# EFNB1, Ephrin-B1, Homo sapiens (entries 1 to 243 of 486)

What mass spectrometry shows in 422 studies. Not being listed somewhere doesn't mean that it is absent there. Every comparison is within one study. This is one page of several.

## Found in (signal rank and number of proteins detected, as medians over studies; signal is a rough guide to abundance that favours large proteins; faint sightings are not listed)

HBLAK cells [#320 of 2400 (1 study)]
urine [#340 of 1300 (10 studies, middle half 290 to 420)]
telencephalic organoids [#740 of 5900 (1 study)]
frontal lobe [#550 of 3000 (1 study)]
amniotic fluid [#440 of 1700 (2 studies, 270 to 620)]
T-REx-293 cells [#1200 of 8900 (1 study)]
glomerulus [#530 of 1700 (4 studies, 430 to 1300)]
neuroblastoma cells [#380 of 800 (1 study)]
N/TERT-1 keratinocytes [#1100 of 6900 (1 study)]
SW480 cells [#1500 of 6900 (7 studies, 370 to 4600)]
brain organoids (Homo sapiens with Oropouche virus) [#1300 of 5200 (1 study)]
kidney organoids [#1100 of 3800 (2 studies, 610 to 1700)]
HGEK-16 gingival keratinocytes (Homo sapiens with Aggregatibacter actinomycetemcomitans) [#1100 of 3300 (1 study)]
urothelial cells [#1600 of 7500 (1 study)]
blood platelets [#1100 of 3700 (2 studies, 1000 to 1200)]
HT-29 cells [#1700 of 7100 (6 studies, 1400 to 3500)]
HGEK-16 gingival keratinocytes (Homo sapiens with Aggregatibacter aphrophilus) [#1100 of 3300 (1 study)]
HGEK-16 gingival keratinocytes (Homo sapiens with Aggregatibacter aphrophilus with Aggregatibacter actinomycetemcomitans) [#1100 of 3300 (1 study)]
glomeruli [#860 of 1900 (3 studies, 450 to 930)]
cerebrospinal fluid [#690 of 1200 (7 studies, 400 to 870)]
A673 cells [#1600 of 5900 (2 studies, 1200 to 2000)]
choroid plexus organoids [#1600 of 6300 (1 study)]
intestinal organoid monolayers (Homo sapiens with microbial community) [#1600 of 6300 (1 study)]
urothelial cells (Homo sapiens with BK polyomavirus) [#1800 of 7500 (1 study)]
head and neck squamous cell carcinoma tumor [#2000 of 9200 (1 study)]
cardiac endothelial cells [#1900 of 8400 (1 study)]
HGEK-16 gingival keratinocytes [#1200 of 3100 (1 study)]
ventricular zone [#1100 of 2600 (1 study)]
lung endothelial cells [#2000 of 8500 (1 study)]
neural progenitor cells [#1900 of 7300 (3 studies, 1300 to 4700)]
kidney endothelial cells [#2000 of 8500 (1 study)]
KYSE-270 cells [#2000 of 8300 (1 study)]
AsPC-1 cells [#1500 of 4600 (2 studies, 1300 to 1800)]
HPDE cells [#1200 of 2500 (1 study)]
HAP1 cells [#1900 of 7000 (12 studies, middle half 1600 to 2700)]
pancreatic ductal adenocarcinoma cells [#890 of 1400 (1 study)]
thoracic aorta [#1900 of 6800 (1 study)]
platelets [#1400 of 3300 (6 studies, 960 to 2000)]
SCC-25 cells [#1400 of 3300 (1 study)]
CuFi-5 cells [#1500 of 3700 (1 study)]
Hs 766T cells [#1300 of 2700 (1 study)]
BxPC-3 cells [#1200 of 2400 (1 study)]
HBEC3-KT cells [#1700 of 4600 (1 study)]
blood [#1500 of 3400 (1 study)]
endothelial colony forming cells [#2300 of 8300 (1 study)]
COR-L24 cells [#2300 of 8500 (1 study)]
Merkel cell carcinoma xenograft tumor (Homo sapiens with Mus musculus) [#2600 of 11000 (1 study)]
cortical organoids [#1800 of 4900 (4 studies, 1300 to 2600)]
neural stem cell spheroids [#1300 of 2600 (1 study)]
LPS141 cells [#2100 of 6600 (1 study)]
bronchial epithelial cells [#1600 of 3600 (2 studies, 1200 to 1900)]
stem cell-derived cardiomyocyte aggregates [#1600 of 4000 (1 study)]
liver endothelial cells [#2400 of 8400 (1 study)]
cerebral organoids [#2100 of 5700 (8 studies, middle half 1400 to 2700)]
brain endothelial cells [#2500 of 8500 (1 study)]
KM12SM cells [#2300 of 6700 (1 study)]
granulosa cells [#2000 of 5200 (2 studies, 1900 to 2100)]
induced neurons [#2500 of 8100 (2 studies, 760 to 4300)]
enteroids [#2200 of 6300 (1 study)]
OVCAR-8 cells [#2200 of 6000 (3 studies, 1500 to 2800)]
adipocytes [#1600 of 3000 (1 study)]
coronary artery endothelial cells [#1900 of 3900 (2 studies, 1300 to 2400)]
proximal tubular epithelial cells [#2400 of 6400 (1 study)]
blood outgrowth endothelial cells [#2700 of 8300 (1 study)]
synovial membrane [#2500 of 7000 (1 study)]
lung microvascular endothelial cells [#2000 of 4600 (1 study)]
HFFF2 cells [#2500 of 6700 (1 study)]
breast [#2600 of 7300 (1 study)]
aortic endothelial cells [#2400 of 6100 (2 studies, 2200 to 2500)]
bile duct [#2100 of 4600 (1 study)]
mesangial cells [#2500 of 6800 (1 study)]
pancreas [#2400 of 6200 (1 study)]
KURAMOCHI cells [#2200 of 5100 (1 study)]
bronchial epithelial cells (Homo sapiens with Severe acute respiratory syndrome-related coronavirus) [#2300 of 5400 (1 study)]
intestinal epithelial cell monolayers [#2300 of 5500 (1 study)]
iPSC-derived dopaminergic neurons [#2900 of 8800 (1 study)]
Kasumi-1 cells [#2100 of 4500 (1 study)]
colon goblet cells [#2600 of 6800 (1 study)]
iPSC-derived cortical neurons [#2300 of 5500 (2 studies, 1900 to 2800)]
SW1990 cells [#2700 of 7000 (1 study)]
neural stem cells [#3100 of 8400 (2 studies, 1800 to 4300)]
bronchial epithelial cells (Homo sapiens with Severe acute respiratory syndrome coronavirus 2) [#2500 of 5400 (1 study)]
KM12 cells [#2800 of 6700 (1 study)]
keratinocytes [#2200 of 4200 (5 studies, 1600 to 2800)]
astrocytes (Homo sapiens with Human immunodeficiency virus 1 with Severe acute respiratory syndrome coronavirus 2) [#2600 of 5600 (1 study)]
OKF6/TERT1 cells [#2200 of 4100 (1 study)]
MCF10A cells [#2900 of 7300 (4 studies, 2500 to 4300)]
umbilical vein endothelial cells [#2800 of 6500 (1 study)]
jejunal enteroids [#2900 of 6700 (1 study)]
Flp-In T-REx 293 cells [#3200 of 8300 (1 study)]
epidermis of skin equivalent [#2100 of 3700 (1 study)]
A1847 cells [#2300 of 4400 (1 study)]
lentoid bodies [#3300 of 8700 (1 study)]
NT2-D1 cells [#2500 of 4800 (1 study)]
kidney cortex [#2800 of 6200 (1 study)]
transplanted colon organoids [#2900 of 6700 (1 study)]
hippocampal graft (Homo sapiens with Mus musculus) [#3100 of 7600 (1 study)]
gastric cancer cell lines [#3100 of 7500 (1 study)]
KM12C cells [#3000 of 6800 (1 study)]
brain microvascular endothelial cells [#2600 of 5300 (3 studies, 2500 to 3300)]
iPSC-derived neuronal cells [#3200 of 7600 (1 study)]
medulloblastoma tumor [#3300 of 8300 (1 study)]
iPSC-derived podocytes [#2200 of 3400 (1 study)]
Ewing sarcoma xenograft tumors (Homo sapiens with Mus musculus) [#2800 of 5600 (1 study)]
iPSC-derived midbrain dopaminergic neurons [#3100 of 6800 (2 studies, 2600 to 3500)]
TIG-3 cells [#3100 of 6700 (1 study)]
colorectal tumor [#3800 of 10000 (1 study)]
SK-N-BE(2)-C cells [#2600 of 4700 (1 study)]
iPSC-derived cardioids [#2600 of 4600 (1 study)]
colon organoids [#3300 of 7500 (1 study)]
pluripotent stem cell-derived neurons [#2500 of 4100 (1 study)]
peripheral blood mononuclear cells [#3100 of 6500 (2 studies, 2800 to 3400)]
endothelial cells [#2500 of 4300 (1 study)]
placenta barrier model [#3200 of 7000 (1 study)]
astrocytes (Homo sapiens with Severe acute respiratory syndrome coronavirus 2) [#2900 of 5600 (1 study)]
PC-3 cells [#3400 of 7500 (4 studies, 2300 to 5200)]
MRC-5 cells [#3000 of 5900 (1 study)]
esophagus [#3000 of 6000 (1 study)]
H226 cells [#2200 of 3100 (1 study)]
HaCaT cells [#3600 of 8400 (3 studies, 3500 to 4700)]
LS1034 cells [#3500 of 7900 (1 study)]
limbal epithelial stem cells [#2500 of 4100 (1 study)]
Hs 578T cells [#3000 of 5800 (1 study)]
intracellular in epithelial cells (Pseudomonas aeruginosa with Homo sapiens) [#2600 of 4200 (1 study)]
MRC-5 cells (Homo sapiens with Simian adenovirus Y25 with Severe acute respiratory syndrome coronavirus 2) [#3000 of 5900 (1 study)]
SK-N-BE(2) cells [#3500 of 7600 (1 study)]
kidney [#2800 of 4800 (2 studies, 2100 to 3500)]
cardiac organoids [#3300 of 6600 (1 study)]
pheochromocytoma cells [#2500 of 3600 (1 study)]
synovial fibroblasts [#3200 of 6000 (1 study)]
bone marrow mesenchymal stromal cells [#2900 of 4800 (2 studies, 2000 to 3700)]
medulloblastoma [#3600 of 7700 (2 studies, 3300 to 4000)]
iPSC-derived cardiomyocytes [#3400 of 6500 (3 studies, 1200 to 3600)]
N/TERT keratinocytes [#2900 of 4700 (1 study)]
GSC456 glioblastoma stem cells [#3500 of 7000 (1 study)]
embryonic stem cells [#4100 of 9300 (2 studies, 2500 to 5600)]
embryoid bodies [#2900 of 4700 (1 study)]
HEK293 cells [#3600 of 7100 (19 studies, middle half 3000 to 4000)]
iPSC-derived astrocytes [#3500 of 6800 (4 studies, 2900 to 4400)]
ovarian tumor [#4000 of 8900 (1 study)]
tumor [#3400 of 6200 (1 study)]
pleura [#3200 of 5500 (1 study)]
dermal microvascular endothelial cells [#3500 of 6500 (1 study)]
iPSC-derived retinal pigment epithelium [#3800 of 7600 (1 study)]
double-positive cells [#3400 of 5800 (1 study)]
skin [#3300 of 5300 (2 studies, 3000 to 3500)]
left ventricle [#3700 of 6700 (2 studies, 3100 to 4300)]
craniopharyngioma [#3300 of 5300 (1 study)]
patient-derived tumoroids [#3700 of 6600 (1 study)]
dermal lymphatic endothelial cells [#3100 of 4600 (1 study)]
neurons [#3500 of 5800 (1 study)]
iPSC-derived neural cells [#4200 of 8300 (1 study)]
prostate cancer cells [#4300 of 8400 (2 studies, 2500 to 6100)]
lung [#3600 of 5800 (3 studies, 2300 to 5700)]
iPSC-derived midbrain progenitor cells [#3900 of 6700 (1 study)]
GP2d cells [#3900 of 6700 (1 study)]
kidney tubulointerstitium [#3900 of 6800 (1 study)]
dermal fibroblasts [#3700 of 5800 (3 studies, 3300 to 5800)]
midbrain organoids [#3800 of 6300 (1 study)]
bone marrow mesenchymal stem cells [#4000 of 7100 (1 study)]
iPSC-derived astrocytes (Homo sapiens with JC polyomavirus) [#4200 of 7600 (1 study)]
osteoblasts [#4100 of 7100 (1 study)]
HaCaT cells (Homo sapiens with Human alphaherpesvirus 1) [#3700 of 5800 (1 study)]
skin organoid epidermis [#4100 of 7100 (1 study)]
colorectal cancer organoids [#3900 of 6400 (1 study)]
THP-1 cells [#4100 of 7100 (1 study)]
D283 Med cells [#4800 of 9600 (1 study)]
IMR-90 cells [#4300 of 7500 (1 study)]
astrocytes [#3700 of 5600 (1 study)]
induced pluripotent stem cells [#4500 of 8000 (3 studies, 440 to 4700)]
giant cell tumor of bone cells [#4200 of 7000 (1 study)]
skin fibroblasts [#4100 of 6700 (2 studies, 1900 to 6300)]
iPSC-derived neurons [#4500 of 8100 (3 studies, 2600 to 5700)]
pancreatic neuroendocrine neoplasm [#4200 of 7000 (1 study)]
HEK293T cells [#4400 of 7300 (15 studies, middle half 3600 to 4800)]
HCT116 cells [#4400 of 7200 (11 studies, middle half 3200 to 5000)]
mesenchymal stem cells [#4200 of 6800 (1 study)]
U2OS cells [#4500 of 7700 (4 studies, 2800 to 6100)]
iPSC-derived macrophages [#4900 of 9100 (1 study)]
pericytes (Homo sapiens with Severe acute respiratory syndrome coronavirus 2) [#4200 of 6500 (1 study)]
SNU-423 cells [#4300 of 6600 (1 study)]
prefrontal cortex [#4900 of 8500 (1 study)]
jejunal mucosa [#4200 of 6400 (1 study)]
iPSC-derived myoblasts [#4000 of 5700 (1 study)]
organotypic epidermis [#4400 of 6700 (1 study)]
OECM-1 cells [#4400 of 6700 (1 study)]
pericytes (Homo sapiens with Human immunodeficiency virus 1 with Severe acute respiratory syndrome coronavirus 2) [#4400 of 6500 (1 study)]
myocardium [#4200 of 6000 (1 study)]
Hep3B2.1-7 cells [#4400 of 6600 (1 study)]
Huh7 cells [#4600 of 7200 (1 study)]
SH-SY5Y cells [#5300 of 9400 (2 studies, 5000 to 5500)]
liver [#4400 of 6600 (4 studies, 3000 to 4800)]
SW620 cells [#4600 of 7000 (2 studies, 4200 to 4900)]
BE(2)-C cells [#4700 of 7400 (1 study)]
LS180 cells [#5800 of 11000 (1 study)]
foreskin fibroblasts [#5300 of 9000 (1 study)]
SW1463 cells [#5200 of 8600 (1 study)]
osteosarcoma cells [#4800 of 7100 (1 study)]
QBI-293 cells [#4800 of 7000 (1 study)]
EA.hy926 cells [#5100 of 7900 (2 studies, 4000 to 6200)]
KBM-7 cells [#5000 of 7500 (1 study)]
MCF-7 cells [#5100 of 7600 (2 studies, 4800 to 5300)]
MIA PaCa-2 cells [#5400 of 8600 (1 study)]
retinal pigment epithelium [#5000 of 7100 (1 study)]
renal proximal tubular epithelial cells [#5100 of 7500 (1 study)]
HT-1080 cells [#5500 of 8500 (2 studies, 5300 to 5700)]
A549 cells [#5700 of 8700 (2 studies, 5100 to 6200)]
Flp-In 293 cells [#5300 of 7700 (1 study)]
kidney tubular epithelial cells [#6100 of 9200 (1 study)]
PSN1 cells [#6100 of 8900 (1 study)]
1321N1 cells [#7400 of 11000 (1 study)]

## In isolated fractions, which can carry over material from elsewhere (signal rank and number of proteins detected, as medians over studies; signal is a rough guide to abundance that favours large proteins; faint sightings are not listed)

N/TERT keratinocytes, cell surface [#22 of 2800 (1 study)]
OVCAR-8 cells, cell surface [#64 of 1300 (1 study)]
T128 cells, cell surface [#95 of 2800 (1 study)]
REH cells, cell surface [#100 of 2300 (1 study)]
COLO 205 cells, culture medium [#110 of 2200 (1 study)]
HaCaT cells, cell surface [#91 of 1100 (1 study)]
MIA PaCa-2 cells, cell surface [#100 of 1300 (1 study)]
SW480 cells, culture medium [#180 of 3700 (2 studies, 170 to 180)]
HT-29 cells, culture medium [#150 of 2200 (1 study)]
colorectal cancer organoids, culture medium [#200 of 3700 (1 study)]
pancreatic stellate cells, cell surface [#140 of 1800 (1 study)]
BxPC-3 cells, culture medium [#200 of 2600 (1 study)]
TOM-1 cells, cell surface [#200 of 2300 (1 study)]
LS1034 cells, culture medium [#330 of 5700 (1 study)]
THP-1 cells, cell surface [#100 of 540 (1 study)]
Ewing sarcoma xenograft tumors, plasma membrane (Homo sapiens with Mus musculus) [#220 of 1800 (1 study)]
COLO 205 cells, extracellular vesicles [#240 of 2100 (1 study)]
HBEC34-KT cells, culture medium [#200 of 1400 (1 study)]
keratinocytes, culture medium [#220 of 1600 (1 study)]
PANC-1 cells, cell surface [#210 of 1400 (1 study)]
N/TERT keratinocytes, culture medium [#150 of 740 (1 study)]
pancreatic cancer cell lines, cell surface [#340 of 3600 (1 study)]
HaCaT cells, culture medium [#210 of 1300 (1 study)]
B-ALL cell lines, cell surface [#160 of 750 (1 study)]
BxPC-3 cells, extracellular vesicles (Homo sapiens with Rattus norvegicus) [#200 of 960 (1 study)]
BxPC-3 cells, extracellular vesicles [#170 of 650 (1 study)]
SW480 cells, extracellular vesicles [#280 of 1600 (2 studies, 260 to 300)]
LoVo cells, extracellular vesicles [#310 of 2000 (1 study)]
HT-29 cells, extracellular vesicles [#370 of 2300 (1 study)]
AsPC-1 cells, culture medium [#290 of 1300 (1 study)]
pancreatic ductal adenocarcinoma cells, secretome [#450 of 3100 (1 study)]
myeloma cell lines, cell surface [#240 of 850 (1 study)]